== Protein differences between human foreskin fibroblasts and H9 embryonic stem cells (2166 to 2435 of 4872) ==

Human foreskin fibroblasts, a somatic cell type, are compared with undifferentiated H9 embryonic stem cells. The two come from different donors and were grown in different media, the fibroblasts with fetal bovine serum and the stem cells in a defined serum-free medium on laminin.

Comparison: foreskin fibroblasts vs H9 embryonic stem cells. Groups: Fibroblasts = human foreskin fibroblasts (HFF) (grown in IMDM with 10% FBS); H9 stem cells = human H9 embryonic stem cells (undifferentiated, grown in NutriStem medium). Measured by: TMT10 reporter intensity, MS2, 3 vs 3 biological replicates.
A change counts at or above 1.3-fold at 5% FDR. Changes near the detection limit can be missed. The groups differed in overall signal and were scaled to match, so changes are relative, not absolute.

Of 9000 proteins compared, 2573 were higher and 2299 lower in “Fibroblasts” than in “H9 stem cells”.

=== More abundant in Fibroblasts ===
UCK1; 2×, 3/3 agree, q=4e-05
MAP4; 2×, 3/3 agree, q=2e-08
DCTN3; 2×, 3/3 agree, q=6e-08
CALR; 2×, 3/3 agree, q=1e-07
LMTK2; 2×, 3/3 agree, q=5e-07
SMAP2; 2×, 3/3 agree, q=5e-08
KIAA2013; 2×, 3/3 agree, q=4e-06
NSF; 2×, 3/3 agree, q=1e-08
CDH13; 2×, 3/3 agree, q=6e-08
POFUT1; 2×, 3/3 agree, q=6e-08
MPZL1; 1.9×, 3/3 agree, q=2e-08
NBR1; 1.9×, 3/3 agree, q=5e-07
NDFIP1; 1.9×, 3/3 agree, q=2e-07
RETREG2; 1.9×, 3/3 agree, q=2e-05
SLC9A1; 1.9×, 3/3 agree, q=2e-07
XRN1; 1.9×, 3/3 agree, q=1e-08
SLIT2; 1.9×, 3/3 agree, q=2e-08
HPD; 1.9×, 3/3 agree, q=0.0004
SSR1; 1.9×, 3/3 agree, q=1e-08
MET; 1.9×, 3/3 agree, q=2e-08
USE1; 1.9×, 3/3 agree, q=6e-07
MAPK1; 1.9×, 3/3 agree, q=1e-08
ARPC1A; 1.9×, 3/3 agree, q=1e-08
THY1; 1.9×, 3/3 agree, q=2e-06
ARB2A; 1.9×, 3/3 agree, q=5e-06
KLC1; 1.9×, 3/3 agree, q=2e-08
SUMF2; 1.9×, 3/3 agree, q=4e-08
COPG1; 1.9×, 3/3 agree, q=2e-08
FTSJ1; 1.9×, 3/3 agree, q=5e-08
TOM1; 1.9×, 3/3 agree, q=2e-08
CAP2; 1.9×, 3/3 agree, q=2e-08
MAP1LC3B/MAP1LC3B2; 1.9×, 3/3 agree, q=3e-07
CD320; 1.9×, 3/3 agree, q=1e-07
BPGM; 1.9×, 3/3 agree, q=4e-08
SEC62; 1.9×, 3/3 agree, q=8e-08
MYO1D; 1.9×, 3/3 agree, q=2e-08
BNIP3L; 1.9×, 3/3 agree, q=2e-06
KIFAP3; 1.9×, 3/3 agree, q=4e-07
SEC11C; 1.9×, 3/3 agree, q=2e-07
COL9A2; 1.9×, 3/3 agree, q=2e-06
ACTR1B; 1.9×, 3/3 agree, q=2e-08
YIPF4; 1.9×, 3/3 agree, q=9e-07
TAB3; 1.9×, 3/3 agree, q=0.0003
EPB41L3; 1.9×, 3/3 agree, q=2e-08
SPATA2L; 1.9×, 3/3 agree, q=6e-05
CAPG; 1.9×, 3/3 agree, q=2e-08
PLEKHB2; 1.9×, 3/3 agree, q=0.001
TSPYL4; 1.9×, 3/3 agree, q=1e-06
MRI1; 1.9×, 3/3 agree, q=2e-08
HGS; 1.9×, 3/3 agree, q=2e-08
FBLN1; 1.9×, 3/3 agree, q=2e-08
SRPRA; 1.9×, 3/3 agree, q=2e-08
HMCN1; 1.9×, 3/3 agree, q=4e-06
COMMD9; 1.9×, 3/3 agree, q=1e-07
STAT2; 1.9×, 3/3 agree, q=2e-08
TMEM231; 1.9×, 3/3 agree, q=1e-06
PARD3B; 1.9×, 3/3 agree, q=2e-05
IREB2; 1.9×, 3/3 agree, q=2e-08
MOSPD2; 1.9×, 3/3 agree, q=2e-08
FST; 1.9×, 3/3 agree, q=3e-07
TMEM43; 1.9×, 3/3 agree, q=1e-07
YIF1B; 1.9×, 3/3 agree, q=3e-08
PRKAR2A; 1.9×, 3/3 agree, q=2e-08
TMED7; 1.9×, 3/3 agree, q=2e-08
CYTH3; 1.9×, 3/3 agree, q=3e-06
PMM1; 1.9×, 3/3 agree, q=2e-06
APBA1; 1.9×, 3/3 agree, q=4e-07
PTX3; 1.9×, 3/3 agree, q=2e-05
OSTM1; 1.9×, 3/3 agree, q=3e-06
YIPF5; 1.9×, 3/3 agree, q=6e-06
SCUBE3; 1.9×, 3/3 agree, q=1e-05
BMP1; 1.9×, 3/3 agree, q=4e-07
SLAIN2; 1.9×, 3/3 agree, q=1e-08
PBK; 1.9×, 3/3 agree, q=2e-08
GLB1L; 1.9×, 3/3 agree, q=0.0004
CRTC3; 1.9×, 3/3 agree, q=1e-07
AZI2; 1.9×, 3/3 agree, q=5e-07
REEP3; 1.9×, 3/3 agree, q=8e-08
ACTR3; 1.9×, 3/3 agree, q=2e-08
FAM83G; 1.9×, 3/3 agree, q=3e-08
TFAP2A; 1.9×, 3/3 agree, q=0.0002
MAVS; 1.9×, 3/3 agree, q=3e-08
FAM177A1; 1.9×, 3/3 agree, q=4e-06
OSCP1; 1.9×, 3/3 agree, q=2e-05
ACTR2; 1.9×, 3/3 agree, q=3e-07
SEC14L1; 1.9×, 3/3 agree, q=2e-08
COMMD10; 1.9×, 3/3 agree, q=5e-08
MBOAT7; 1.9×, 3/3 agree, q=2e-06
ABCA2; 1.9×, 3/3 agree, q=1e-05
SAR1B; 1.9×, 3/3 agree, q=7e-08
GALNT2; 1.9×, 3/3 agree, q=2e-08
COL4A1; 1.9×, 3/3 agree, q=2e-05
ARL8A; 1.9×, 3/3 agree, q=8e-08
CAPZA1; 1.9×, 3/3 agree, q=2e-08
UFM1; 1.9×, 3/3 agree, q=1e-07
LOXL3; 1.9×, 3/3 agree, q=7e-07
SPG21; 1.9×, 3/3 agree, q=3e-08
PTS; 1.9×, 3/3 agree, q=1e-05
TMF1; 1.9×, 3/3 agree, q=2e-08
HGSNAT; 1.9×, 3/3 agree, q=0.04
CTDSP1; 1.9×, 3/3 agree, q=3e-05
POTEI; 1.9×, 3/3 agree, q=3e-05
VWF; 1.9×, 3/3 agree, q=1e-05
WDR47; 1.9×, 3/3 agree, q=8e-07
PGM3; 1.9×, 3/3 agree, q=2e-08
SGCB; 1.9×, 3/3 agree, q=7e-08
EPHA2; 1.9×, 3/3 agree, q=2e-08
FAM20C/FAM20A; 1.9×, 3/3 agree, q=5e-05
ACOX1; 1.9×, 3/3 agree, q=3e-08
NCBP3; 1.9×, 3/3 agree, q=0.003
ARHGAP8; 1.9×, 3/3 agree, q=0.0009
ATP2B3; 1.9×, 3/3 agree, q=2e-06
COMMD1; 1.9×, 3/3 agree, q=6e-08
COG5; 1.9×, 3/3 agree, q=7e-08
FEZ2; 1.9×, 3/3 agree, q=4e-07
CDC42BPA; 1.9×, 3/3 agree, q=2e-08
ASB1; 1.9×, 3/3 agree, q=3e-06
PTPRM; 1.9×, 3/3 agree, q=9e-06
TAX1BP3; 1.9×, 3/3 agree, q=3e-08
PLEKHO2; 1.9×, 3/3 agree, q=2e-08
SHCBP1; 1.9×, 3/3 agree, q=1e-07
SYTL2; 1.9×, 3/3 agree, q=0.03
RAB12; 1.9×, 3/3 agree, q=2e-08
VANGL1; 1.9×, 3/3 agree, q=8e-07
ACTR1A; 1.9×, 3/3 agree, q=2e-08
ALG3; 1.9×, 3/3 agree, q=4e-07
AKAP11; 1.9×, 3/3 agree, q=1e-07
EFHD2; 1.9×, 3/3 agree, q=2e-08
G6PD; 1.9×, 3/3 agree, q=2e-08
RAB5B; 1.8×, 3/3 agree, q=7e-08
CLIP2; 1.8×, 3/3 agree, q=2e-08
ARF4; 1.8×, 3/3 agree, q=6e-06
TRIM25; 1.8×, 3/3 agree, q=2e-08
PTPRG; 1.8×, 3/3 agree, q=5e-08
RHOG; 1.8×, 3/3 agree, q=1e-07

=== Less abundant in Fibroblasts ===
RNPS1; 1.6×, 3/3 agree, q=2e-07
ACBD6; 1.6×, 3/3 agree, q=1e-05
AGTPBP1; 1.6×, 3/3 agree, q=7e-07
UTP18; 1.6×, 3/3 agree, q=6e-07
UBA2; 1.6×, 3/3 agree, q=2e-07
MGME1; 1.6×, 3/3 agree, q=2e-07
PTOV1; 1.6×, 3/3 agree, q=3e-06
ZNF141; 1.6×, 3/3 agree, q=7e-05
SLC19A1; 1.6×, 3/3 agree, q=3e-07
ACAT2; 1.6×, 3/3 agree, q=9e-07
AMMECR1; 1.6×, 3/3 agree, q=1e-06
HNRNPM; 1.6×, 3/3 agree, q=1e-07
NELFCD; 1.6×, 3/3 agree, q=2e-07
FBXL6; 1.6×, 3/3 agree, q=6e-05
ZSCAN21; 1.6×, 3/3 agree, q=3e-05
PDS5B; 1.6×, 3/3 agree, q=2e-07
ZNF48; 1.6×, 3/3 agree, q=5e-06
NAA50; 1.6×, 3/3 agree, q=4e-06
UQCC1; 1.6×, 3/3 agree, q=2e-07
CDCA8; 1.6×, 3/3 agree, q=3e-07
OSBPL10; 1.6×, 3/3 agree, q=1e-05
RAN; 1.6×, 3/3 agree, q=2e-07
FAIM; 1.6×, 3/3 agree, q=0.0001
ING1; 1.6×, 3/3 agree, q=1e-05
ZNF423; 1.6×, 3/3 agree, q=2e-07
PTCD1; 1.6×, 3/3 agree, q=5e-06
M0QYT0 (RRM domain-containing protein); 1.6×, 3/3 agree, q=2e-07
GEMIN5; 1.6×, 3/3 agree, q=2e-07
ELAVL2/ELAVL4; 1.6×, 3/3 agree, q=2e-06
TRABD; 1.6×, 3/3 agree, q=3e-06
ZNF609; 1.6×, 3/3 agree, q=2e-07
POLR2C; 1.6×, 3/3 agree, q=1e-06
RSL1D1; 1.6×, 3/3 agree, q=6e-07
ZBTB33; 1.6×, 3/3 agree, q=2e-05
TIMM23/TIMM23B; 1.6×, 3/3 agree, q=1e-06
ZBTB3; 1.6×, 3/3 agree, q=2e-06
SMG7; 1.6×, 3/3 agree, q=3e-06
PLBD1; 1.6×, 3/3 agree, q=4e-06
SLC7A3; 1.6×, 3/3 agree, q=3e-07
FASTKD1; 1.6×, 3/3 agree, q=0.0002
UBTF; 1.6×, 3/3 agree, q=3e-07
MRPS34; 1.6×, 3/3 agree, q=2e-07
YTHDF2; 1.6×, 3/3 agree, q=3e-07
PLEKHG3; 1.6×, 3/3 agree, q=1e-06
MTG1; 1.6×, 3/3 agree, q=2e-07
ZNF384; 1.6×, 3/3 agree, q=1e-05
MRPS27; 1.6×, 3/3 agree, q=5e-07
PHF6; 1.6×, 3/3 agree, q=6e-07
SOX2; 1.6×, 3/3 agree, q=2e-07
SAE1; 1.6×, 3/3 agree, q=2e-07
PSME3; 1.6×, 3/3 agree, q=1e-07
CHD1; 1.6×, 3/3 agree, q=2e-07
MOCS1; 1.6×, 3/3 agree, q=1e-05
ZNF24; 1.6×, 3/3 agree, q=4e-07
CORO2A; 1.6×, 3/3 agree, q=6e-07
CWC27; 1.6×, 3/3 agree, q=2e-07
CHD4; 1.6×, 3/3 agree, q=2e-07
BRSK2; 1.6×, 3/3 agree, q=1e-05
INSYN2B; 1.6×, 3/3 agree, q=2e-06
PHF20; 1.6×, 3/3 agree, q=3e-05
SHROOM2; 1.6×, 3/3 agree, q=3e-07
ACVR2B; 1.6×, 3/3 agree, q=5e-06
CELF1; 1.6×, 3/3 agree, q=2e-07
TIMM8B; 1.6×, 3/3 agree, q=0.0001
WDCP; 1.6×, 3/3 agree, q=2e-07
MEA1; 1.6×, 3/3 agree, q=0.0005
RBM12; 1.6×, 3/3 agree, q=2e-07
ELMO1; 1.6×, 3/3 agree, q=2e-05
UTP6; 1.6×, 3/3 agree, q=2e-07
ARMCX2; 1.6×, 3/3 agree, q=2e-07
FAM118B; 1.6×, 3/3 agree, q=5e-06
RPL14; 1.6×, 3/3 agree, q=2e-07
CWC15; 1.6×, 3/3 agree, q=3e-06
POLR3A; 1.6×, 3/3 agree, q=2e-07
ZBED1; 1.6×, 3/3 agree, q=6e-06
RAD21; 1.5×, 3/3 agree, q=2e-07
ADA2; 1.5×, 3/3 agree, q=0.0005
ANKS1A; 1.5×, 3/3 agree, q=2e-07
NHP2; 1.5×, 3/3 agree, q=8e-07
COA1; 1.5×, 3/3 agree, q=0.001
RPUSD2; 1.5×, 3/3 agree, q=2e-07
PCK2; 1.5×, 3/3 agree, q=2e-07
CISD2; 1.5×, 3/3 agree, q=2e-07
PLEKHA5; 1.5×, 3/3 agree, q=2e-07
ISCA2; 1.5×, 3/3 agree, q=4e-06
BLM; 1.5×, 3/3 agree, q=3e-07
NUSAP1; 1.5×, 3/3 agree, q=2e-07
MBD3; 1.5×, 3/3 agree, q=3e-07
ZBTB39; 1.5×, 3/3 agree, q=1e-06
ZNHIT6; 1.5×, 3/3 agree, q=3e-07
PPWD1; 1.5×, 3/3 agree, q=4e-07
TICRR; 1.5×, 3/3 agree, q=0.0001
RPA3; 1.5×, 3/3 agree, q=2e-05
UQCR10; 1.5×, 3/3 agree, q=2e-06
FBXO2; 1.5×, 3/3 agree, q=2e-06
DMAP1; 1.5×, 3/3 agree, q=2e-07
MATR3; 1.5×, 3/3 agree, q=2e-07
VARS2; 1.5×, 3/3 agree, q=3e-07
KDM5B; 1.5×, 3/3 agree, q=2e-07
TRMT10C; 1.5×, 3/3 agree, q=2e-07
PWP2; 1.5×, 3/3 agree, q=2e-07
DCAF7; 1.5×, 3/3 agree, q=6e-06
DBNDD1; 1.5×, 3/3 agree, q=0.0002
TAF15; 1.5×, 3/3 agree, q=4e-07
NSD1; 1.5×, 3/3 agree, q=2e-07
RSL24D1; 1.5×, 3/3 agree, q=7e-06
HAUS4; 1.5×, 3/3 agree, q=5e-07
KIF18B; 1.5×, 3/3 agree, q=2e-06
LRIG1; 1.5×, 3/3 agree, q=2e-06
ZBTB14; 1.5×, 3/3 agree, q=3e-06
HTATSF1; 1.5×, 3/3 agree, q=3e-07
ILF2; 1.5×, 3/3 agree, q=3e-07
KAT8; 1.5×, 3/3 agree, q=7e-07
ADSL; 1.5×, 3/3 agree, q=3e-06
SF3A2; 1.5×, 3/3 agree, q=3e-07
TRAF4; 1.5×, 3/3 agree, q=0.001
MIOS; 1.5×, 3/3 agree, q=2e-07
CDCA7; 1.5×, 3/3 agree, q=0.0005
CDC34; 1.5×, 3/3 agree, q=4e-07
TSR3; 1.5×, 3/3 agree, q=2e-05
SRSF11; 1.5×, 3/3 agree, q=9e-07
RFC2; 1.5×, 3/3 agree, q=3e-07
SART3; 1.5×, 3/3 agree, q=2e-07
USP7; 1.5×, 3/3 agree, q=3e-07
RBM26; 1.5×, 3/3 agree, q=5e-07
PDCD2L; 1.5×, 3/3 agree, q=2e-05
ZNF346; 1.5×, 3/3 agree, q=7e-07
NACC1; 1.5×, 3/3 agree, q=8e-07
SH3GL2; 1.5×, 3/3 agree, q=8e-05
CCDC18; 1.5×, 3/3 agree, q=0.0002
PHF13; 1.5×, 3/3 agree, q=0.0005
PNISR; 1.5×, 3/3 agree, q=3e-07
SALL1; 1.5×, 3/3 agree, q=8e-06
POLR1A; 1.5×, 3/3 agree, q=3e-07
UBE2E2; 1.5×, 3/3 agree, q=0.002